Title: prkci, Protein kinase C iota type in Danio rerio [Q90XF2]

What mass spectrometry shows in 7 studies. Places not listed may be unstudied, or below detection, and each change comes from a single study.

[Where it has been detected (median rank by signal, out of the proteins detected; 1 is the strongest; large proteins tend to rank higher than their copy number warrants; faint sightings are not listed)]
retina; rank 500 of 1300 (1 study)
brain; rank 460 of 800 (1 study)
PAC2 cells; rank 2700 of 6400 (1 study)
sperm; rank 3000 of 4700 (1 study)
larval trunk; rank 3500 of 5700 (1 study)
larva; rank 3900 of 6000 (1 study)
embryo; rank 4600 of 7700 (1 study)